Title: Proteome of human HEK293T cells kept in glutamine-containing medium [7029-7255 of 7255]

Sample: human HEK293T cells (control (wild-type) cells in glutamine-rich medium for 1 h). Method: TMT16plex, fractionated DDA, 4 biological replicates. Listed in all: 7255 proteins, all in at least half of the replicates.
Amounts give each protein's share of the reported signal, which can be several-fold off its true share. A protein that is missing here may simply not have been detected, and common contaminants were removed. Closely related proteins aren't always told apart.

7029. Next to BRCA1 gene 1 protein (NBR1) [Q14596]; 1.4 ppm
7030. O-phosphoseryl-tRNA(Sec) selenium transferase (SEPSECS) [Q9HD40]; 1.4 ppm
7031. Engulfment and cell motility protein 1 (ELMO1) [Q92556]; 1.4 ppm
7032. Centrosomal protein of 76 kDa (CEP76) [Q8TAP6]; 1.4 ppm
7033. Deubiquitinase MYSM1 (MYSM1) [Q5VVJ2]; 1.4 ppm
7034. Ephexin-1 (NGEF) [Q8N5V2]; 1.4 ppm
7035. WD repeat, SAM and U-box domain-containing protein 1 (WDSUB1) [Q8N9V3]; 1.4 ppm
7036. Phosphoinositide 3-kinase adapter protein 1 (PIK3AP1) [Q6ZUJ8]; 1.4 ppm
7037. GTP cyclohydrolase 1 (GCH1) [P30793]; 1.4 ppm
7038. UPF0711 protein C18orf21 (C18orf21) [Q32NC0]; 1.4 ppm
7039. Glutaredoxin-2, mitochondrial (GLRX2) [Q9NS18]; 1.4 ppm
7040. Docking protein 1 (DOK1) [Q99704]; 1.4 ppm
7041. Delphilin (GRID2IP) [A4D2P6]; 1.4 ppm
7042. Calcineurin subunit B type 1 (PPP3R1) [P63098]; 1.4 ppm
7043. Serpin B8 (SERPINB8) [P50452]; 1.4 ppm
7044. Vacuolar fusion protein MON1 homolog A (MON1A) [Q86VX9]; 1.4 ppm
7045. Espin-like protein (ESPNL) [Q6ZVH7]; 1.4 ppm
7046. GDP-fucose protein O-fucosyltransferase 4 (FUT11) [Q495W5]; 1.4 ppm
7047. Phosphatidylinositol-3,5-bisphosphate 3-phosphatase MTMR4 (MTMR4) [Q9NYA4]; 1.4 ppm
7048. Proton-coupled zinc antiporter SLC30A5 (SLC30A5) [Q8TAD4]; 1.4 ppm
7049. Teashirt homolog 3 (TSHZ3) [Q63HK5]; 1.4 ppm
7050. Podocan (PODN) [Q7Z5L7]; 1.3 ppm
7051. Gamma-glutamylaminecyclotransferase (GGACT) [Q9BVM4]; 1.3 ppm
7052. Protein kinase C zeta type (PRKCZ) [Q05513]; 1.3 ppm
7053. Zinc finger protein 511 (ZNF511) [Q8NB15]; 1.3 ppm
7054. SUMO-interacting motif-containing protein 1 (SIMC1) [Q8NDZ2]; 1.3 ppm
7055. tRNA-splicing endonuclease subunit Sen15 (TSEN15) [Q8WW01]; 1.3 ppm
7056. PR domain zinc finger protein 10 (PRDM10) [Q9NQV6]; 1.3 ppm
7057. Tetratricopeptide repeat protein 8 (TTC8) [Q8TAM2]; 1.3 ppm
7058. Phosphatidylinositol 4,5-bisphosphate 5-phosphatase A (INPP5J) [Q15735]; 1.3 ppm
7059. Homocysteine-responsive endoplasmic reticulum-resident ubiquitin-like domain member 1 protein (HERPUD1) [Q15011]; 1.3 ppm
7060. Plastin-2 (LCP1) [P13796]; 1.3 ppm
7061. RNA-binding protein 48 (RBM48) [Q5RL73]; 1.3 ppm
7062. Frizzled-6 (FZD6) [O60353]; 1.3 ppm
7063. Transcription factor E2-alpha (TCF3) [P15923]; 1.3 ppm
7064. Tubulin polymerization-promoting protein (TPPP) [O94811]; 1.3 ppm
7065. Neurobeachin-like protein 2 (NBEAL2) [Q6ZNJ1]; 1.3 ppm
7066. Two pore channel protein 1 (TPCN1) [Q9ULQ1]; 1.3 ppm
7067. cGMP-dependent protein kinase 1 (PRKG1) [Q13976]; 1.3 ppm
7068. Ras association domain-containing protein 2 (RASSF2) [P50749]; 1.3 ppm
7069. TGF-beta-activated kinase 1 and MAP3K7-binding protein 3 (TAB3) [Q8N5C8]; 1.3 ppm
7070. Heat shock factor-binding protein 1 (HSBP1) [O75506]; 1.3 ppm
7071. Protein C19orf12 (C19orf12) [Q9NSK7]; 1.3 ppm
7072. GATOR1 complex protein DEPDC5 (DEPDC5) [O75140]; 1.3 ppm
7073. Protein kinase C epsilon type (PRKCE) [Q02156]; 1.3 ppm
7074. SAGA-associated factor 29 (SGF29) [Q96ES7]; 1.3 ppm
7075. SH3 and PX domain-containing protein 2A (SH3PXD2A) [Q5TCZ1]; 1.3 ppm
7076. Sphingosine kinase 2 (SPHK2) [Q9NRA0]; 1.3 ppm
7077. Low-density lipoprotein receptor-related protein 4 (LRP4) [O75096]; 1.3 ppm
7078. Deoxyribonuclease TATDN3 (TATDN3) [Q17R31]; 1.3 ppm
7079. STE20-related kinase adapter protein alpha (STRADA) [Q7RTN6]; 1.3 ppm
7080. cGMP-specific 3',5'-cyclic phosphodiesterase (PDE5A) [O76074]; 1.2 ppm
7081. Nephrocystin-3 (NPHP3) [Q7Z494]; 1.2 ppm
7082. UBX domain-containing protein 2B (UBXN2B) [Q14CS0]; 1.2 ppm
7083. E3 ubiquitin-protein ligase Jade-2 (JADE2) [Q9NQC1]; 1.2 ppm
7084. Gamma-interferon-inducible lysosomal thiol reductase (IFI30) [P13284]; 1.2 ppm
7085. Hepatocyte growth factor receptor (MET) [P08581]; 1.2 ppm
7086. F-box only protein 38 (FBXO38) [Q6PIJ6]; 1.2 ppm
7087. Scm-like with four MBT domains protein 2 (SFMBT2) [Q5VUG0]; 1.2 ppm
7088. Zinc finger CCHC domain-containing protein 7 (ZCCHC7) [Q8N3Z6]; 1.2 ppm
7089. Leucine-rich repeat-containing protein 28 (LRRC28) [Q86X40]; 1.2 ppm
7090. Zinc finger and SCAN domain-containing protein 25 (ZSCAN25) [Q6NSZ9]; 1.2 ppm
7091. Serine/threonine-protein phosphatase 2A regulatory subunit B'' subunit alpha (PPP2R3A) [Q06190]; 1.2 ppm
7092. Neurobeachin-like protein 1 (NBEAL1) [Q6ZS30]; 1.2 ppm
7093. Contactin-1 (CNTN1) [Q12860]; 1.2 ppm
7094. Long-chain fatty acid transport protein 3 (SLC27A3) [Q5K4L6]; 1.2 ppm
7095. Zinc finger protein 776 (ZNF776) [Q68DI1]; 1.2 ppm
7096. F-box/WD repeat-containing protein 2 (FBXW2) [Q9UKT8]; 1.2 ppm
7097. Homer protein homolog 3 (HOMER3) [Q9NSC5]; 1.2 ppm
7098. Zinc finger protein 580 (ZNF580) [Q9UK33]; 1.2 ppm
7099. 1-phosphatidylinositol 4,5-bisphosphate phosphodiesterase eta-1 (PLCH1) [Q4KWH8]; 1.2 ppm
7100. tRNA wybutosine-synthesizing protein 5 (TYW5) [A2RUC4]; 1.2 ppm
7101. Zinc finger protein 282 (ZNF282) [Q9UDV7]; 1.2 ppm
7102. Zinc finger protein 696 (ZNF696) [Q9H7X3]; 1.2 ppm
7103. Ski oncogene (SKI) [P12755]; 1.2 ppm
7104. Major prion protein (PRNP) [P04156]; 1.2 ppm
7105. NF-kappa-B inhibitor-like protein 1 (NFKBIL1) [Q9UBC1]; 1.2 ppm
7106. Myb/SANT-like DNA-binding domain-containing protein 2 (MSANTD2) [Q6P1R3]; 1.1 ppm
7107. MBT domain-containing protein 1 (MBTD1) [Q05BQ5]; 1.1 ppm
7108. Limbic system-associated membrane protein (LSAMP) [Q13449]; 1.1 ppm
7109. E3 ubiquitin-protein ligase PDZRN3 (PDZRN3) [Q9UPQ7]; 1.1 ppm
7110. Calsyntenin-1 (CLSTN1) [O94985]; 1.1 ppm
7111. Protein kinase C theta type (PRKCQ) [Q04759]; 1.1 ppm
7112. Serine/threonine-protein phosphatase 2A 56 kDa regulatory subunit alpha isoform (PPP2R5A) [Q15172]; 1.1 ppm
7113. Ligand-dependent corepressor (LCOR) [Q96JN0]; 1.1 ppm
7114. Beta-alanine-activating enzyme (AASDH) [Q4L235]; 1.1 ppm
7115. LLGL scribble cell polarity complex component 2 (LLGL2) [Q6P1M3]; 1.1 ppm
7116. Josephin-1 (JOSD1) [Q15040]; 1.1 ppm
7117. Protein phosphatase 1D (PPM1D) [O15297]; 1.1 ppm
7118. TANK-binding kinase 1-binding protein 1 (TBKBP1) [A7MCY6]; 1.1 ppm
7119. Calsyntenin-3 (CLSTN3) [Q9BQT9]; 1.1 ppm
7120. Probable RNA-binding protein 23 (RBM23) [Q86U06]; 1.1 ppm
7121. Ubiquitin-associated and SH3 domain-containing protein B (UBASH3B) [Q8TF42]; 1.1 ppm
7122. Dual serine/threonine and tyrosine protein kinase (DSTYK) [Q6XUX3]; 1.1 ppm
7123. Ribosomal protein S6 kinase beta-2 (RPS6KB2) [Q9UBS0]; 1.1 ppm
7124. 5'-AMP-activated protein kinase subunit beta-2 (PRKAB2) [O43741]; 1.1 ppm
7125. Capping protein-inhibiting regulator of actin dynamics (CRACD) [Q6ZU35]; 1.1 ppm
7126. AarF domain-containing protein kinase 1 (ADCK1) [Q86TW2]; 1.1 ppm
7127. TBC1 domain family member 17 (TBC1D17) [Q9HA65]; 1.1 ppm
7128. Very long chain fatty acid elongase 2 (ELOVL2) [Q9NXB9]; 1.1 ppm
7129. GMP reductase 1 (GMPR) [P36959]; 1.1 ppm
7130. Protein shisa-2 homolog (SHISA2) [Q6UWI4]; 1.1 ppm
7131. Mdm2-binding protein (MTBP) [Q96DY7]; 1.1 ppm
7132. Zinc finger protein 324A (ZNF324) [O75467]; 1.1 ppm
7133. Cell adhesion molecule 4 (CADM4) [Q8NFZ8]; 1.1 ppm
7134. BEN domain-containing protein 7 (BEND7) [Q8N7W2]; 1.1 ppm
7135. Store-operated calcium entry-associated regulatory factor (SARAF) [Q96BY9]; 1.1 ppm
7136. F-BAR and double SH3 domains protein 1 (FCHSD1) [Q86WN1]; 1.1 ppm
7137. DDB1- and CUL4-associated factor 15 (DCAF15) [Q66K64]; 1.1 ppm
7138. Bromodomain adjacent to zinc finger domain protein 2B (BAZ2B) [Q9UIF8]; 1.1 ppm
7139. Centrosomal protein of 162 kDa (CEP162) [Q5TB80]; 1.1 ppm
7140. TBC domain-containing protein kinase-like protein (TBCK) [Q8TEA7]; 1.1 ppm
7141. Endothelial protein C receptor (PROCR) [Q9UNN8]; 1 ppm
7142. Growth factor receptor-bound protein 14 (GRB14) [Q14449]; 1 ppm
7143. Coagulation factor XIII A chain (F13A1) [P00488]; 1 ppm
7144. Zinc finger protein AEBP2 (AEBP2) [Q6ZN18]; 1 ppm
7145. T-box transcription factor TBX3 (TBX3) [O15119]; 1 ppm
7146. Homeobox protein Hox-D13 (HOXD13) [P35453]; 1 ppm
7147. Formylglycine-generating enzyme (SUMF1) [Q8NBK3]; 1 ppm
7148. Polypeptide N-acetylgalactosaminyltransferase 16 (GALNT16) [Q8N428]; 1 ppm
7149. Transmembrane protein 62 (TMEM62) [Q0P6H9]; 1 ppm
7150. Carbohydrate sulfotransferase 12 (CHST12) [Q9NRB3]; 1 ppm
7151. BLOC-3 complex member HPS4 (HPS4) [Q9NQG7]; 1 ppm
7152. Centrosomal protein 20 (CEP20) [Q96NB1]; 1 ppm
7153. Tubulin polyglutamylase TTLL5 (TTLL5) [Q6EMB2]; 1 ppm
7154. DnaJ homolog subfamily C member 25 (DNAJC25) [Q9H1X3]; 0.99 ppm
7155. Protein adenylyltransferase SelO, mitochondrial (SELENOO) [Q9BVL4]; 0.99 ppm
7156. Protein FAN (NSMAF) [Q92636]; 0.99 ppm
7157. 5-azacytidine-induced protein 2 (AZI2) [Q9H6S1]; 0.99 ppm
7158. Transmembrane protein 131-like (TMEM131L) [A2VDJ0]; 0.98 ppm
7159. 5' exonuclease Apollo (DCLRE1B) [Q9H816]; 0.98 ppm
7160. Protein C3orf33 (C3orf33) [Q6P1S2]; 0.98 ppm
7161. Receptor-type tyrosine-protein phosphatase kappa (PTPRK) [Q15262]; 0.98 ppm
7162. snRNA-activating protein complex subunit 2 (SNAPC2) [Q13487]; 0.97 ppm
7163. NEDD4-like E3 ubiquitin-protein ligase WWP1 (WWP1) [Q9H0M0]; 0.97 ppm
7164. Double-stranded RNA-specific editase 1 (ADARB1) [P78563]; 0.96 ppm
7165. Torsin-2A (TOR2A) [Q5JU69]; 0.96 ppm
7166. NEDD4-binding protein 3 (N4BP3) [O15049]; 0.96 ppm
7167. N-glycosylase/DNA lyase (OGG1) [O15527]; 0.96 ppm
7168. Ankyrin repeat and SOCS box protein 3 (ASB3) [Q9Y575]; 0.94 ppm
7169. Centrosome and spindle pole-associated protein 1 (CSPP1) [Q1MSJ5]; 0.94 ppm
7170. Zinc finger protein 142 (ZNF142) [P52746]; 0.92 ppm
7171. Swi5-dependent recombination DNA repair protein 1 homolog (SFR1) [Q86XK3]; 0.92 ppm
7172. Polyphosphoinositide phosphatase (FIG4) [Q92562]; 0.92 ppm
7173. Chromatin-remodeling ATPase INO80 (INO80) [Q9ULG1]; 0.92 ppm
7174. Centrobin (CNTROB) [Q8N137]; 0.92 ppm
7175. Ephrin type-A receptor 3 (EPHA3) [P29320]; 0.91 ppm
7176. DNA helicase B (HELB) [Q8NG08]; 0.91 ppm
7177. Protein phosphatase 1 regulatory subunit 14B (PPP1R14B) [Q96C90]; 0.91 ppm
7178. Intermembrane lipid transfer protein VPS13B (VPS13B) [Q7Z7G8]; 0.9 ppm
7179. E3 ubiquitin-protein ligase rififylin (RFFL) [Q8WZ73]; 0.9 ppm
7180. Partitioning defective 3 homolog B (PARD3B) [Q8TEW8]; 0.9 ppm
7181. Homeobox-containing protein 1 (HMBOX1) [Q6NT76]; 0.89 ppm
7182. Ligand-dependent nuclear receptor-interacting factor 1 (LRIF1) [Q5T3J3]; 0.89 ppm
7183. Sphingomyelin phosphodiesterase 2 (SMPD2) [O60906]; 0.89 ppm
7184. Ras GTPase-activating protein nGAP (RASAL2) [Q9UJF2]; 0.87 ppm
7185. Caspase recruitment domain-containing protein 8 (CARD8) [Q9Y2G2]; 0.85 ppm
7186. R3H domain-containing protein 4 (R3HDM4) [Q96D70]; 0.85 ppm
7187. PR domain zinc finger protein 15 (PRDM15) [P57071]; 0.85 ppm
7188. Apolipoprotein E (APOE) [P02649]; 0.85 ppm
7189. G-protein coupled receptor family C group 5 member B (GPRC5B) [Q9NZH0]; 0.85 ppm
7190. DNA-directed DNA/RNA polymerase mu (POLM) [Q9NP87]; 0.85 ppm
7191. Ankyrin repeat and SAM domain-containing protein 6 (ANKS6) [Q68DC2]; 0.84 ppm
7192. Centrosomal protein kizuna (KIZ) [Q2M2Z5]; 0.84 ppm
7193. Forkhead box protein J2 (FOXJ2) [Q9P0K8]; 0.84 ppm
7194. Adenylate cyclase type 9 (ADCY9) [O60503]; 0.83 ppm
7195. Phosphatidylcholine:ceramide cholinephosphotransferase 1 (SGMS1) [Q86VZ5]; 0.83 ppm
7196. F-box DNA helicase 1 (FBH1) [Q8NFZ0]; 0.82 ppm
7197. Protein PET117 homolog, mitochondrial (PET117) [Q6UWS5]; 0.82 ppm
7198. Zinc finger protein 239 (ZNF239) [Q16600]; 0.82 ppm
7199. A-kinase anchor protein 5 (AKAP5) [P24588]; 0.81 ppm
7200. Zinc finger and SCAN domain-containing protein 26 (ZSCAN26) [Q16670]; 0.8 ppm
7201. Ubiquitin carboxyl-terminal hydrolase 20 (USP20) [Q9Y2K6]; 0.8 ppm
7202. Zinc finger protein 654 (ZNF654) [Q8IZM8]; 0.79 ppm
7203. Cyclin-dependent kinase 18 (CDK18) [Q07002]; 0.79 ppm
7204. Protein N-terminal asparagine amidohydrolase (NTAN1) [Q96AB6]; 0.79 ppm
7205. Ubiquitin carboxyl-terminal hydrolase 54 (USP54) [Q70EL1]; 0.78 ppm
7206. Phosphatidylcholine:ceramide cholinephosphotransferase 2 (SGMS2) [Q8NHU3]; 0.78 ppm
7207. SCAN domain-containing protein 1 (SCAND1) [P57086]; 0.78 ppm
7208. Protein FAM200C (FAM200C) [Q8IZ13]; 0.77 ppm
7209. Prickle planar cell polarity protein 3 (PRICKLE3) [O43900]; 0.77 ppm
7210. Nuclear prelamin A recognition factor (NARF) [Q9UHQ1]; 0.77 ppm
7211. Microtubule cross-linking factor 3 (MTCL3) [Q5TF21]; 0.77 ppm
7212. E3 ubiquitin-protein ligase RNF26 (RNF26) [Q9BY78]; 0.76 ppm
7213. Leucine-rich repeat and fibronectin type III domain-containing protein 1 (LRFN1) [Q9P244]; 0.75 ppm
7214. Uncharacterized protein MISP3 (MISP3) [Q96FF7]; 0.75 ppm
7215. Ras-related protein Rab-15 (RAB15) [P59190]; 0.75 ppm
7216. Calpain-5 (CAPN5) [O15484]; 0.75 ppm
7217. Probable JmjC domain-containing histone demethylation protein 2C (JMJD1C) [Q15652]; 0.74 ppm
7218. Serine/threonine-protein kinase 17A (STK17A) [Q9UEE5]; 0.74 ppm
7219. Tetratricopeptide repeat protein 39C (TTC39C) [Q8N584]; 0.74 ppm
7220. Protein KIBRA (WWC1) [Q8IX03]; 0.74 ppm
7221. Zinc finger protein 292 (ZNF292) [O60281]; 0.73 ppm
7222. Eukaryotic translation initiation factor 1b (EIF1B) [O60739]; 0.72 ppm
7223. Protein FAM3A (FAM3A) [P98173]; 0.72 ppm
7224. Eukaryotic peptide chain release factor GTP-binding subunit ERF3B (GSPT2) [Q8IYD1]; 0.72 ppm
7225. Syntaxin-binding protein 6 (STXBP6) [Q8NFX7]; 0.72 ppm
7226. Maternal embryonic leucine zipper kinase (MELK) [Q14680]; 0.72 ppm
7227. Zinc finger protein 777 (ZNF777) [Q9ULD5]; 0.71 ppm
7228. Partner and localizer of BRCA2 (PALB2) [Q86YC2]; 0.71 ppm
7229. Chondroitin sulfate synthase 2 (CHPF) [Q8IZ52]; 0.7 ppm
7230. E3 ubiquitin-protein ligase RNF149 (RNF149) [Q8NC42]; 0.69 ppm
7231. Leucine zipper putative tumor suppressor 3 (LZTS3) [O60299]; 0.69 ppm
7232. Zinc finger protein 358 (ZNF358) [Q9NW07]; 0.69 ppm
7233. Histone-lysine N-methyltransferase, H3 lysine-79 specific (DOT1L) [Q8TEK3]; 0.69 ppm
7234. Sulfate transporter (SLC26A2) [P50443]; 0.69 ppm
7235. Zinc finger protein 335 (ZNF335) [Q9H4Z2]; 0.69 ppm
7236. Tetratricopeptide repeat protein 7A (TTC7A) [Q9ULT0]; 0.69 ppm
7237. Protein phosphatase 1 regulatory subunit 15B (PPP1R15B) [Q5SWA1]; 0.69 ppm
7238. Centriolin (CNTRL) [Q7Z7A1]; 0.68 ppm
7239. MLX-interacting protein (MLXIP) [Q9HAP2]; 0.68 ppm
7240. Spermatogenesis-associated protein 2 (SPATA2) [Q9UM82]; 0.67 ppm
7241. Ubiquitin domain-containing protein 1 (UBTD1) [Q9HAC8]; 0.67 ppm
7242. YY1-associated factor 2 (YAF2) [Q8IY57]; 0.66 ppm
7243. Mitochondrial translation release factor in rescue (MTRFR) [Q9H3J6]; 0.65 ppm
7244. Fanconi anemia group B protein (FANCB) [Q8NB91]; 0.64 ppm
7245. Cysteine protease ATG4C (ATG4C) [Q96DT6]; 0.64 ppm
7246. G protein-coupled receptor associated sorting protein 3 (GPRASP3) [Q6PI77]; 0.63 ppm
7247. Mediator of RNA polymerase II transcription subunit 13-like (MED13L) [Q71F56]; 0.63 ppm
7248. AP-3 complex subunit beta-2 (AP3B2) [Q13367]; 0.62 ppm
7249. Interferon-induced 35 kDa protein (IFI35) [P80217]; 0.62 ppm
7250. Protein piccolo (PCLO) [Q9Y6V0]; 0.61 ppm
7251. BBSome complex member BBS1 (BBS1) [Q8NFJ9]; 0.61 ppm
7252. Ephrin type-B receptor 4 (EPHB4) [P54760]; 0.6 ppm
7253. E3 ubiquitin-protein ligase TRIM41 (TRIM41) [Q8WV44]; 0.59 ppm
7254. 2-oxoglutarate and iron-dependent oxygenase domain-containing protein 2 (OGFOD2) [Q6N063]; 0.59 ppm
7255. UBA-like domain-containing protein 1 (UBALD1) [Q8TB05]; 0.58 ppm